Mus musculus Annexin A5 (Anxa5) (entries 1 to 227 of 681)

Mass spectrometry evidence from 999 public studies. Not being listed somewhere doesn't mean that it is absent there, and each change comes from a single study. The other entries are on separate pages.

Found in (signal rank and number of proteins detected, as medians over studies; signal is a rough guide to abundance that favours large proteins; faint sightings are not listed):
peripheral nerve | #8 of 2900 (1 study)
gonadal white adipocytes | #20 of 7600 (1 study)
alveolar macrophages | #15 of 4000 (1 study)
liver sinusoidal endothelial cells | #21 of 6500 (1 study)
visceral adipose tissue | #21 of 6300 (2 studies, 20 to 22)
RAW264.7 cells | #20 of 4900 (5 studies, 16 to 27)
cortical thymic epithelial cells | #16 of 2900 (1 study)
pancreatic cancer cells | #26 of 7100 (1 study)
preosteoclasts | #23 of 5600 (1 study)
liver endothelial cells | #22 of 4100 (1 study)
spinal cord macrophages | #32 of 8400 (1 study)
subcutaneous adipose tissue | #29 of 6200 (2 studies, 22 to 36)
kidney glomerulus | #35 of 8800 (1 study)
macrophages | #29 of 5500 (2 studies, 16 to 42)
RAW264.7 cells (Mus musculus with Streptococcus suis) | #21 of 2800 (1 study)
reprogrammed hepatocytes | #26 of 3800 (1 study)
subcutaneous white adipose tissue | #33 of 6100 (3 studies, 29 to 57)
gonadal white adipose tissue | #14 of 1000 (1 study)
iKras PDAC cells | #31 of 5100 (1 study)
gonadal adipose tissue | #35 of 6400 (1 study)
liver-recruited macrophages | #31 of 4600 (1 study)
tenocytes | #36 of 6200 (1 study)
calvarial osteoblasts | #32 of 4800 (1 study)
pancreatic islets | #36 of 5500 (7 studies, 23 to 85)
bEnd.3 cells | #36 of 5300 (2 studies, 33 to 38)
lung | #36 of 5000 (22 studies, middle half 17 to 54)
Hoxb8-derived macrophages | #36 of 5100 (2 studies, 24 to 49)
pulmonary artery smooth muscle cells | #24 of 2200 (1 study)
circle of Willis | #33 of 4000 (1 study)
cardiac outflow tract | #42 of 6200 (1 study)
forepaw | #32 of 3500 (1 study)
cultured microglia | #48 of 7000 (1 study)
skin fibroblasts | #42 of 5400 (1 study)
nucleus pulposus | #40 of 4300 (1 study)
3T3-L1 adipocytes | #34 of 3000 (1 study)
sciatic nerve | #46 of 5500 (6 studies, 22 to 79)
LLC cells | #47 of 5500 (1 study)
thymus | #57 of 7800 (3 studies, 49 to 140)
bone marrow-derived macrophages (Mus musculus with Mycobacterium avium) | #30 of 2100 (1 study)
CLU177 cells | #43 of 4100 (1 study)
granulosa cells | #38 of 3200 (1 study)
C2C12 cells | #54 of 6100 (2 studies, 53 to 54)
epididymal white adipose tissue | #48 of 4800 (5 studies, 21 to 83)
NCU10K cells | #42 of 3600 (1 study)
periodontal ligament | #16 of 500 (1 study)
glomeruli | #73 of 9700 (1 study)
lung tumor-derived cells | #32 of 1800 (1 study)
AML12 cells | #49 of 4100 (3 studies, 25 to 79)
pericytes | #55 of 5000 (1 study)
brain endothelial cells | #46 of 3100 (7 studies, 23 to 110)
LM3 cells | #64 of 5800 (1 study)
lung adenocarcinoma cells | #63 of 5500 (1 study)
back skin | #51 of 3600 (1 study)
back skin dermis | #37 of 1900 (1 study)
bone marrow-derived macrophages | #51 of 3600 (13 studies, middle half 32 to 60)
ovary | #71 of 6900 (2 studies, 63 to 79)
dorsal root ganglion | #77 of 7900 (3 studies, 40 to 250)
MIN6 cells | #66 of 5600 (2 studies, 28 to 100)
podocytes | #66 of 5500 (2 studies, 19 to 110)
embryonic fibroblasts | #62 of 4800 (26 studies, middle half 32 to 110)
cortical astrocytes | #56 of 3900 (2 studies, 43 to 69)
paw skin | #76 of 6900 (2 studies, 72 to 81)
peritoneal mast cells | #63 of 4700 (1 study)
astrocytes | #76 of 6800 (2 studies, 37 to 120)
stomach | #84 of 7700 (3 studies, 79 to 170)
B16 cells | #72 of 5600 (1 study)
MC3T3 cells | #22 of 480 (1 study)
adipose tissue | #82 of 6500 (1 study)
large intestine | #88 of 7300 (1 study)
glomerular endothelial cells | #66 of 4000 (1 study)
superior mesenteric artery | #52 of 2400 (1 study)
lung endothelial cells | #32 of 900 (1 study)
aorta | #56 of 2800 (6 studies, 39 to 70)
midbrain | #77 of 5100 (1 study)
cortical projection neurons | #41 of 1400 (1 study)
cortico-hippocampal neurons | #67 of 3800 (1 study)
splenic red pulp macrophages | #88 of 6400 (1 study)
calvaria | #76 of 4600 (1 study)
bone marrow-derived dendritic cells | #61 of 2900 (2 studies, 55 to 67)
bone marrow-derived dendritic cells (Mus musculus with Murine coronavirus) | #58 of 2600 (1 study)
kidney (Mus musculus with Mouse kidney parvovirus) | #53 of 2100 (1 study)
KPK cells | #72 of 3700 (1 study)
C2C12 myoblasts | #50 of 1700 (1 study)
suprachiasmatic nucleus | #47 of 1500 (1 study)
primary hepatocytes | #87 of 4900 (2 studies, 77 to 97)
EpH4 cells | #54 of 1800 (1 study)
mast cells | #100 of 6600 (1 study)
thoracic aorta | #85 of 4400 (2 studies, 64 to 110)
RIL-175 cells | #56 of 1900 (1 study)
ear dermis | #57 of 2000 (1 study)
sublingual gland | #80 of 3900 (1 study)
forearm bone | #100 of 6400 (1 study)
skeletal muscle endothelial cells | #37 of 810 (1 study)
seminal vesicle | #31 of 560 (1 study)
NIH-3T3 cells | #84 of 4100 (10 studies, middle half 45 to 160)
aortic arch | #55 of 1700 (3 studies, 54 to 72)
cortical cultures (Mus musculus with Human alphaherpesvirus 1) | #86 of 4100 (1 study)
abscess interface (Mus musculus with Staphylococcus aureus) | #63 of 2200 (1 study)
AML cells | #100 of 5600 (1 study)
type II pneumocytes | #55 of 1600 (1 study)
Hepa 1-6 cells | #110 of 6100 (2 studies, 76 to 140)
middle cerebral artery | #46 of 1100 (1 study)
pelvis | #110 of 6100 (1 study)
C2C12 myotubes | #86 of 3700 (4 studies, 41 to 350)
IMG microglial cells | #130 of 7700 (2 studies, 120 to 130)
bone marrow monocytes | #92 of 4100 (1 study)
mesangial cells | #85 of 3500 (1 study)
skin | #74 of 2600 (4 studies, 42 to 160)
lung fibroblasts | #120 of 7100 (1 study)
cerebral microvessels | #71 of 2300 (1 study)
osteoclasts | #87 of 3400 (1 study)
fibroblasts | #120 of 6400 (2 studies)
jejunum | #100 of 4500 (4 studies, 57 to 300)
brown adipose tissue | #94 of 3800 (12 studies, middle half 78 to 120)
CT26 cells | #72 of 2100 (1 study)
spinal cord | #90 of 3300 (6 studies, 62 to 620)
cornea | #50 of 1000 (2 studies, 45 to 55)
ML-1 cells | #130 of 7000 (1 study)
MutuDC cells | #130 of 6400 (1 study)
lung tumor | #120 of 5000 (2 studies, 63 to 170)
glomerulus | #110 of 4200 (5 studies, 53 to 140)
mammary tumor cells | #86 of 2800 (2 studies, 50 to 120)
microglia | #120 of 5600 (10 studies, middle half 100 to 200)
muscle stem cells | #130 of 5900 (2 studies, 16 to 240)
submandibular gland | #100 of 3900 (1 study)
alveolar type 2 cells | #100 of 3700 (1 study)
bone marrow inflammatory monocytes | #140 of 6700 (1 study)
kidney abscess (Mus musculus with Staphylococcus aureus) | #80 of 2100 (1 study)
lymph node fibroblastic reticular cells | #92 of 2800 (1 study)
immortalized macrophages | #110 of 3400 (2 studies, 51 to 160)
MH22a cells | #140 of 6300 (1 study)
naive CD4+ T cells | #110 of 3500 (4 studies, 14 to 160)
spleen | #140 of 6100 (13 studies, middle half 60 to 230)
humerus | #29 of 240 (1 study)
hematopoietic stem cells | #73 of 1500 (3 studies, 35 to 99)
J774A.1 cells | #110 of 3200 (2 studies, 79 to 140)
cornea (Mus musculus with Homo sapiens) | #56 of 830 (1 study)
flexor digitorum brevis muscle | #80 of 1700 (1 study)
hepatoma cells | #180 of 8600 (1 study)
Y1 cells | #120 of 3400 (1 study)
trachea | #72 of 1300 (1 study)
MPC3 cells | #100 of 2500 (1 study)
hippocampal slice culture | #86 of 1800 (1 study)
distal colon | #160 of 6000 (1 study)
small mesenteric artery | #68 of 1100 (1 study)
small cell lung cancer cells | #160 of 5700 (1 study)
lung neutrophils | #140 of 4000 (2 studies, 50 to 220)
proximal colon | #170 of 5900 (1 study)
dorsal root ganglion macrophages | #94 of 1900 (1 study)
colon | #130 of 3300 (12 studies, middle half 120 to 140)
J774A.1 macrophages | #22 of 98 (1 study)
kidney medullary cells | #150 of 4200 (1 study)
B16-F10 cells | #200 of 7400 (1 study)
bone marrow neutrophils | #140 of 3700 (4 studies, 110 to 230)
aortic root | #110 of 2400 (1 study)
pancreatic beta cells | #120 of 2700 (2 studies, 23 to 220)
primary myoblasts | #160 of 5000 (2 studies, 67 to 260)
BMA3.1A7 cells | #170 of 5500 (1 study)
MEF cells | #170 of 5100 (1 study)
heart endothelial cells | #68 of 820 (1 study)
renal proximal tubule cells | #110 of 2000 (1 study)
peritoneal exudate cells | #180 of 4700 (1 study)
pancreatic epithelial cells | #190 of 5400 (1 study)
blood basophils | #160 of 3700 (1 study)
kidney | #190 of 4800 (28 studies, middle half 120 to 250)
intestine | #210 of 6000 (4 studies, 170 to 300)
mIMCD-3 cells | #200 of 5100 (2 studies, 170 to 230)
ileum (Mus musculus with Schistosoma mansoni) | #93 of 1100 (1 study)
forebrain | #200 of 4700 (2 studies, 40 to 350)
T cells | #200 of 5100 (4 studies, 92 to 530)
γδT17 cells | #220 of 6100 (1 study)
N9 microglia | #230 of 6300 (1 study)
right atrium | #220 of 5500 (2 studies, 190 to 250)
thalamus | #210 of 5200 (2 studies, 180 to 250)
Hoxb8-derived neutrophils | #180 of 3900 (1 study)
GT1-7 cells | #180 of 3700 (1 study)
left ventricle | #200 of 4600 (7 studies, 180 to 480)
monocytic MDSCs | #130 of 1900 (1 study)
spinal cord neural stem cells | #220 of 5400 (1 study)
tendon | #140 of 2300 (3 studies, 120 to 340)
spleen T cells | #180 of 3300 (1 study)
olfactory bulb | #190 of 3600 (3 studies, 86 to 260)
left atrium | #230 of 5300 (2 studies, 180 to 280)
femur | #190 of 3700 (2 studies, 95 to 290)
pancreatic ductal adenocarcinoma xenograft (Homo sapiens with Mus musculus) | #170 of 2800 (1 study)
bone marrow | #170 of 2600 (5 studies, 50 to 270)
carotid artery | #57 of 300 (1 study)
ileum | #130 of 1600 (3 studies, 92 to 190)
prostate | #190 of 3100 (2 studies, 180 to 190)
saliva | #180 of 2700 (1 study)
diaphragm | #270 of 6100 (1 study)
E0771 cells | #270 of 6000 (1 study)
ventral tegmental area | #200 of 3200 (1 study)
BV-2 cells | #280 of 6000 (5 studies, 160 to 330)
sperm | #230 of 4200 (3 studies, 89 to 610)
cecal submucosal edema | #160 of 2100 (1 study)
cecum | #230 of 4200 (1 study)
testis | #240 of 4400 (9 studies, middle half 190 to 320)
peritoneal macrophages | #300 of 6800 (1 study)
hepatocellular carcinoma tumor | #120 of 1100 (1 study)
preMegE bone marrow progenitors | #230 of 4200 (1 study)
leukemia stem cells | #280 of 6100 (2 studies, 280 to 290)
PMJ2-R cells | #71 of 370 (1 study)
right ventricle | #260 of 4800 (4 studies, 220 to 530)
synovial fluid | #170 of 2000 (1 study)
intestinal dendritic cells | #91 of 580 (1 study)
tear fluid | #140 of 1300 (2 studies, 120 to 160)
cerebellum | #230 of 3400 (13 studies, middle half 200 to 310)
hypothalamus | #240 of 3900 (9 studies, middle half 170 to 260)
immortalized bone marrow-derived macrophages | #260 of 4400 (5 studies, 26 to 450)
pancreas | #270 of 4800 (4 studies, 190 to 400)
blood myeloid cells | #310 of 6000 (1 study)
CD4+ T cells | #310 of 6100 (9 studies, middle half 180 to 450)
ventral mesencephalon | #150 of 1500 (1 study)
liver | #260 of 4400 (98 studies, middle half 190 to 380)
Pfa1 cells | #250 of 4100 (1 study)
induced regulatory T cells | #250 of 3800 (1 study)
bronchoalveolar lavage fluid | #72 of 320 (5 studies, 42 to 260)
dentate gyrus | #260 of 3800 (2 studies, 250 to 260)
frontal cortex | #270 of 4200 (3 studies, 270 to 330)
KP-1 cells | #260 of 3600 (1 study)
rectus femoris muscle | #220 of 2700 (1 study)
TtT/GF cells | #200 of 2000 (1 study)
heart left ventricle | #220 of 2500 (8 studies, middle half 130 to 330)
neural retina | #360 of 6200 (2 studies, 190 to 530)
Purkinje cells | #230 of 2600 (1 study)
heart infarct border zone | #250 of 2900 (1 study)